AMP-binding protein (CNAG_06433), Cryptococcus neoformans

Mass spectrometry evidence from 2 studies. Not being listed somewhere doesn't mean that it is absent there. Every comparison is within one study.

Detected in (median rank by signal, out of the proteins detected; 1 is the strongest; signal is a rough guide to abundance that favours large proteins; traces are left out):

- cultured cells | #1800 of 4400 (1 study)

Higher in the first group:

- Cryptococcus neoformans KN99 cells; DMEM at 37°C and 5% CO2 vs YPD at 30°C, wild type: 3.6-fold (n=4)

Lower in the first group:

- Cryptococcus neoformans serotype A strains cultured in YPD broth; hypervirulent isolate UgCl422 vs reference strain KN99α: 2-fold (n=4)